== Salivary acidic proline-rich phosphoprotein 1/2 (PRH1), Homo sapiens ==

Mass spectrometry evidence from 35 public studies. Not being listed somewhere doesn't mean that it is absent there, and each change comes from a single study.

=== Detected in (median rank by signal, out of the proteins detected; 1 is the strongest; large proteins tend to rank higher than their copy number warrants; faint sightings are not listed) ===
salivary gland stone	no. 8 of 260 (1 study)
saliva	no. 13 of 540 (11 studies, middle half 10 to 44)
bronchoalveolar lavage fluid	no. 100 of 1400 (2 studies)
sputum	no. 120 of 1800 (3 studies, 10 to 310)
dental plaque (microbial community with Homo sapiens)	no. 150 of 2500 (1 study)
feces (microbial community with Homo sapiens)	no. 56 of 260 (3 studies, 16 to 160)
bronchoalveolar lavage fluid (Homo sapiens with Severe acute respiratory syndrome coronavirus 2)	no. 260 of 720 (1 study)
head and neck squamous cell carcinoma tumor	no. 1400 of 9200 (1 study)
urine	no. 780 of 2200 (3 studies, 680 to 780)
nasal secretions	no. 700 of 1400 (1 study)
skeletal muscle fibers	no. 910 of 2200 (2 studies, 460 to 1400)
LS174T cells	no. 3000 of 6000 (1 study)

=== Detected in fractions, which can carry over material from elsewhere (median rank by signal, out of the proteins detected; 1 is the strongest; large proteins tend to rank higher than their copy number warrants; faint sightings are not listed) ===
urine, extracellular vesicles	no. 250 of 1700 (2 studies, 140 to 370)
spinal microtissues, culture medium	no. 240 of 830 (1 study)
colorectal cancer organoids, culture medium	no. 890 of 3700 (1 study)

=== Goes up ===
urine of adult people; CKD stage 3 vs healthy controls: 3.3x (n=6)
urine of adult people; CKD stage 5 vs healthy controls: 21x (n=6)
urine of adult people; CKD stage 5 vs CKD stage 1: 21x (n=9)

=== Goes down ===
FFPE salivary gland tissue from patients; salivary duct carcinoma vs non-tumoral tissue: 120x (n=3)

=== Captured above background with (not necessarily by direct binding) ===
anti-FLAG pull-downs from human HEK293T cells; NUDT5 Y74F-3xFlag pull-down vs untagged control pull-down: 2.8x (n=3, technical repeats)

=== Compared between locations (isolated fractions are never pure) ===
Homo sapiens extracellular vesicles; adipocyte-fraction EVs vs stromal vascular fraction EVs: 2.8x lower (n=11)